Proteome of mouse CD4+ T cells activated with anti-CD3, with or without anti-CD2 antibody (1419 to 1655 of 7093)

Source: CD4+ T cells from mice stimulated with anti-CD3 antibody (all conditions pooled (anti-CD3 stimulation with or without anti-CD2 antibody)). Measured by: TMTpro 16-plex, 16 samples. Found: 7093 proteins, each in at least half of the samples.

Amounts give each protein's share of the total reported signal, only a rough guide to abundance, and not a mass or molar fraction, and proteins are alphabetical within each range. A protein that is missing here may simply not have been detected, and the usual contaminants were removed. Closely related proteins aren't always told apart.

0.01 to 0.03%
- Aacs (Acetoacetyl-CoA synthetase)
- Abr (Active breakpoint cluster region-related protein)
- Acsl5 (Long-chain-fatty-acid--CoA ligase 5)
- Adar (Double-stranded RNA-specific adenosine deaminase)
- Add3 (Adducin 3)
- Aip (AH receptor-interacting protein)
- Akap8 (A-kinase anchor protein 8)
- Anapc1 (Anaphase-promoting complex subunit 1)
- Ankfy1 (Rabankyrin-5)
- Ankle2 (Ankyrin repeat and LEM domain-containing protein 2)
- Ap1g1 (AP-1 complex subunit gamma-1)
- Apex1 (DNA repair nuclease/redox regulator APEX1)
- Apobec3 (single-stranded DNA cytosine deaminase)
- Apool (MICOS complex subunit Mic27)
- Aprt (Adenine phosphoribosyltransferase)
- Arhgap30 (Rho GTPase-activating protein 30)
- Arid2 (AT-rich interactive domain-containing protein 2)
- Armc10 (Armadillo repeat-containing protein 10)
- Armc8 (Armadillo repeat-containing protein 8)
- Ascc3 (Activating signal cointegrator 1 complex subunit 3)
- Atm (Serine-protein kinase ATM)
- Atp6v1b2 (V-type proton ATPase subunit B, brain isoform)
- Atp6v1c1 (V-type proton ATPase subunit C 1)
- Atxn10 (Ataxin-10)
- Babam1 (BRISC and BRCA1-A complex member 1)
- Bag6 (Large proline-rich protein BAG6)
- Bms1 (BMS1 homolog, ribosome assembly protein (Yeast))
- Brix1 (Ribosome biogenesis protein BRX1 homolog)
- Card11 (Caspase recruitment domain-containing protein 11)
- Ccdc124 (Coiled-coil domain-containing protein 124)
- Cd247 (T-cell surface glycoprotein CD3 zeta chain)
- Cd3e (T-cell surface glycoprotein CD3 epsilon chain)
- Cd3g (T-cell surface glycoprotein CD3 gamma chain)
- Cd6 (T-cell differentiation antigen CD6)
- Cdv3 (Protein CDV3)
- Cenpc (Centromere protein C)
- Chd3 (Chromodomain helicase DNA binding protein 3)
- Cherp (Calcium homeostasis endoplasmic reticulum protein)
- Chtop (Chromatin target of PRMT1 protein)
- Ckb (Creatine kinase B-type)
- Clic4 (Chloride intracellular channel protein 4)
- Cops3 (COP9 signalosome complex subunit 3)
- Cox6c (Cytochrome c oxidase subunit 6C)
- Cpsf3 (Cleavage and polyadenylation specificity factor subunit 3)
- Cpt1a (Carnitine O-palmitoyltransferase 1, liver isoform)
- Crebbp (Histone lysine acetyltransferase CREBBP)
- Csnk2b (Casein kinase II subunit beta)
- Csrp1 (Cysteine and glycine-rich protein 1)
- Ctbp1 (C-terminal-binding protein 1)
- Cyc1 (Cytochrome c1, heme protein, mitochondrial)
- Cycs (Cytochrome c, somatic)
- Ddx54 (ATP-dependent RNA helicase DDX54)
- Dhrs4 (Dehydrogenase/reductase SDR family member 4)
- Dhx16 (Pre-mRNA-splicing factor ATP-dependent RNA helicase DHX16)
- Dhx30 (ATP-dependent RNA helicase DHX30)
- Dhx36 (ATP-dependent DNA/RNA helicase DHX36)
- Dpm1 (Dolichol-phosphate mannosyltransferase subunit 1)
- Drg1 (Developmentally-regulated GTP-binding protein 1)
- Dut (Deoxyuridine 5'-triphosphate nucleotidohydrolase)
- Dync1li1 (Cytoplasmic dynein 1 light intermediate chain 1)
- Eed (Polycomb protein EED)
- Eefsec (Selenocysteine-specific elongation factor)
- Ehd1 (EH domain-containing protein 1)
- Eloa (Elongin-A)
- Eno3 (Beta-enolase)
- Ep400 (E1A-binding protein p400)
- Erh (Enhancer of rudimentary homolog)
- Ero1a (ERO1-like protein alpha)
- Esf1 (ESF1 homolog)
- Exoc1 (Exocyst complex component 1)
- Fabp5 (Fatty acid-binding protein 5)
- Glo1 (Lactoylglutathione lyase)
- Gmip (GEM-interacting protein)
- Golga5 (Golgin subfamily A member 5)
- Grap2 (GRB2-related adaptor protein 2)
- Grb2 (Growth factor receptor-bound protein 2)
- Gtf2f1 (General transcription factor IIF subunit 1)
- Gtf3c1 (General transcription factor 3C polypeptide 1)
- H2-Aa (H-2 class II histocompatibility antigen, A-Q alpha chain)
- Hacd3 (Very-long-chain (3R)-3-hydroxyacyl-CoA dehydratase 3)
- Hat1 (Histone acetyltransferase type B catalytic subunit)
- Hdgfl2 (Hepatoma-derived growth factor-related protein 2)
- Herc4 (Probable E3 ubiquitin-protein ligase HERC4)
- Hexa (Beta-hexosaminidase subunit alpha)
- Hmga1 (High mobility group protein HMG-I/HMG-Y)
- Hmgcs1 (Hydroxymethylglutaryl-CoA synthase, cytoplasmic)
- Hnrnph2 (Heterogeneous nuclear ribonucleoprotein H2)
- Hpcal1/Hpca (Hippocalcin-like protein 1)
- Hpf1 (Histone PARylation factor 1)
- Hprt1 (Hypoxanthine-guanine phosphoribosyltransferase)
- Hsd11b1 (11-beta-hydroxysteroid dehydrogenase 1)
- Ifi203 (Interferon activated gene 203)
- Ipcef1 (Interactor protein for cytohesin exchange factors 1)
- Ipo7 (Importin-7)
- Itgb3 (Integrin beta-3)
- Kdm3b (Lysine-specific demethylase 3B)
- Kntc1 (Kinetochore-associated protein 1)
- Kri1 (Protein KRI1 homolog)
- Lag3 (Lymphocyte activation gene 3 protein)
- Limd2 (LIM domain-containing protein 2)
- Lims1 (LIM and senescent cell antigen-like-containing domain protein 1)
- Lman2 (Vesicular integral-membrane protein VIP36)
- Lrrc40 (Leucine-rich repeat-containing protein 40)
- Ltn1 (E3 ubiquitin-protein ligase listerin)
- Lypla2 (Acyl-protein thioesterase 2)
- M6pr (Cation-dependent mannose-6-phosphate receptor)
- Malt1 (Mucosa-associated lymphoid tissue lymphoma translocation protein 1 homolog)
- Map4k1 (Mitogen-activated protein kinase kinase kinase kinase 1)
- Mia3 (Transport and Golgi organization protein 1 homolog)
- Morf4l1 (Mortality factor 4-like protein 1)
- Mre11 (Double-strand break repair protein MRE11)
- Mthfd2 (Bifunctional methylenetetrahydrofolate dehydrogenase/cyclohydrolase, mitochondrial)
- Mtx1 (Metaxin-1)
- Naa10 (N-alpha-acetyltransferase 10)
- Naa50 (N-alpha-acetyltransferase 50)
- Nap1l4 (Nucleosome assembly protein 1-like 4)
- Naxe (NAD(P)H-hydrate epimerase)
- Ncbp1 (Nuclear cap-binding protein subunit 1)
- Ncf1 (Neutrophil cytosol factor 1)
- Ndufa10 (NADH dehydrogenase [ubiquinone] 1 alpha subcomplex subunit 10, mitochondrial)
- Ndufa4 (Cytochrome c oxidase subunit NDUFA4)
- Ndufa8 (NADH dehydrogenase [ubiquinone] 1 alpha subcomplex subunit 8)
- Ndufs8 (NADH dehydrogenase [ubiquinone] iron-sulfur protein 8, mitochondrial)
- Nek7 (Serine/threonine-protein kinase Nek7)
- Nfs1 (Cysteine desulfurase)
- Nipsnap3b (Protein NipSnap homolog 3B)
- Nmi (N-myc-interactor)
- Nop14 (Nucleolar protein 14)
- Nploc4 (Nuclear protein localization protein 4 homolog)
- Nt5c3a (Cytosolic 5'-nucleotidase 3A)
- Nudt21 (Cleavage and polyadenylation specificity factor subunit 5)
- Nup85 (Nuclear pore complex protein Nup85)
- Nvl (Nuclear valosin-containing protein-like)
- Oxsr1 (Serine/threonine-protein kinase OSR1)
- Pabpn1 (Polyadenylate-binding protein 2)
- Parp9 (Protein mono-ADP-ribosyltransferase PARP9)
- Pccb (Propionyl-CoA carboxylase beta chain, mitochondrial)
- Pck2 (Phosphoenolpyruvate carboxykinase [GTP], mitochondrial)
- Pdcd6 (Programmed cell death protein 6)
- Pde12 (2',5'-phosphodiesterase 12)
- Pepd (Xaa-Pro dipeptidase)
- Pfdn5 (Prefoldin subunit 5)
- Pfkfb3 (6-phosphofructo-2-kinase/fructose-2,6-biphosphatase 3)
- Phf5a (PHD finger-like domain-containing protein 5A)
- Pigt (GPI-anchor transamidase component PIGT)
- Plcg1 (1-phosphatidylinositol 4,5-bisphosphate phosphodiesterase gamma-1)
- Plekha2 (Pleckstrin homology domain-containing family A member 2)
- Pmm2 (Phosphomannomutase 2)
- Pnp (Purine nucleoside phosphorylase)
- Pola2 (DNA polymerase alpha subunit B)
- Pold3 (DNA polymerase delta subunit 3)
- Pop1 (Processing of precursor 1, ribonuclease P/MRP family, (S. cerevisiae))
- Ppil2 (RING-type E3 ubiquitin-protein ligase PPIL2)
- Ppip5k2 (Inositol hexakisphosphate and diphosphoinositol-pentakisphosphate kinase 2)
- Ppp4r3a (Serine/threonine-protein phosphatase 4 regulatory subunit 3A)
- Ppp6r3 (Serine/threonine-protein phosphatase 6 regulatory subunit 3)
- Prdx2 (Peroxiredoxin-2)
- Prdx5 (Peroxiredoxin-5, mitochondrial)
- Prim1 (DNA primase small subunit)
- Prkar2a (cAMP-dependent protein kinase type II-alpha regulatory subunit)
- Prpf38b (Pre-mRNA-splicing factor 38B)
- Psmb10 (Proteasome subunit beta type-10)
- Psmd4 (26S proteasome non-ATPase regulatory subunit 4)
- Pum1 (Pumilio homolog 1)
- Pycard (Apoptosis-associated speck-like protein containing a CARD)
- Pycr2 (Pyrroline-5-carboxylate reductase 2)
- Qdpr (Dihydropteridine reductase)
- Rabep2 (Rab GTPase-binding effector protein 2)
- Rad21 (Double-strand-break repair protein rad21 homolog)
- Rap1gds1 (Rap1 GTPase-GDP dissociation stimulator 1)
- Rasa1 (Ras GTPase-activating protein 1)
- Rbm12 (RNA-binding protein 12)
- Rbm19 (Probable RNA-binding protein 19)
- Rbm28 (RNA-binding protein 28)
- Rbm6 (RNA binding motif protein 6)
- Rcsd1 (CapZ-interacting protein)
- Rela (Transcription factor p65)
- Relb (Transcription factor RelB)
- Rexo2 (Oligoribonuclease, mitochondrial)
- Rftn1 (Raftlin)
- Rock2 (Rho-associated protein kinase 2)
- Rplp2 (Large ribosomal subunit protein P2)
- Rps20 (Small ribosomal subunit protein uS10)
- Safb2 (Scaffold attachment factor B2)
- Scin (Scinderin)
- Sdad1 (Protein SDA1 homolog)
- Sdf2l1 (Stromal cell-derived factor 2-like protein 1)
- Sec13 (Protein SEC13 homolog)
- Sec16a (Protein transport protein Sec16A)
- Sec22b (Vesicle-trafficking protein SEC22b)
- Sec61a1 (Protein transport protein Sec61 subunit alpha isoform 1)
- Septin11 (Septin-11)
- Sf3a2 (Splicing factor 3A subunit 2)
- Sh3gl1 (Endophilin-A2)
- Smc6 (Structural maintenance of chromosomes protein 6)
- Smpd4 (Sphingomyelin phosphodiesterase 4)
- Snrpf (Small nuclear ribonucleoprotein F)
- Sp1 (Transcription factor Sp1)
- Spcs2 (Signal peptidase complex subunit 2)
- Spcs3 (Signal peptidase complex subunit 3)
- Spr (Sepiapterin reductase)
- Srbd1 (S1 RNA-binding domain-containing protein 1)
- Srsf4 (Serine/arginine-rich splicing factor 4)
- Ssbp1 (Single-stranded DNA-binding protein, mitochondrial)
- Stat4 (Signal transducer and activator of transcription 4)
- Stat6 (Signal transducer and transcription activator 6)
- Stxbp2 (Syntaxin-binding protein 2)
- Supv3l1 (ATP-dependent RNA helicase SUPV3L1, mitochondrial)
- Tax1bp1 (Tax1-binding protein 1 homolog)
- Tbc1d10c (Carabin)
- Tmed10 (Transmembrane emp24 domain-containing protein 10)
- Tmed7 (Transmembrane emp24 domain-containing protein 7)
- Tmem214 (Transmembrane protein 214)
- Tmem43 (Transmembrane protein 43)
- Tmx3 (Protein disulfide-isomerase TMX3)
- Trnt1 (CCA tRNA nucleotidyltransferase 1, mitochondrial)
- Tuba4a (Tubulin alpha-4A chain)
- Ubash3a (Ubiquitin-associated and SH3 domain-containing protein A)
- Ube2n (Ubiquitin-conjugating enzyme E2 N)
- Usp3 (Ubiquitin carboxyl-terminal hydrolase 3)
- Utp18 (U3 small nucleolar RNA-associated protein 18 homolog)
- Utp4 (U3 small nucleolar RNA-associated protein 4 homolog)
- Vac14 (Protein VAC14 homolog)
- Wbp11 (WW domain-binding protein 11)
- Wdr33 (pre-mRNA 3' end processing protein WDR33)
- Wdr46 (WD repeat-containing protein 46)
- Wdr5 (WD repeat-containing protein 5)
- Xdh (Xanthine dehydrogenase/oxidase)
- Xpnpep1 (Xaa-Pro aminopeptidase 1)
- Xrcc1 (DNA repair protein XRCC1)
- Xrn1 (5'-3' exoribonuclease 1)
- Yme1l1 (ATP-dependent zinc metalloprotease YME1L1)
- Ythdc1 (YTH domain-containing protein 1)
- Zcchc8 (Zinc finger CCHC domain-containing protein 8)
- Zmynd8 (Zinc finger, MYND-type containing 8)
- Znf512 (Zinc finger protein 512)
- Zpr1 (Zinc finger protein ZPR1)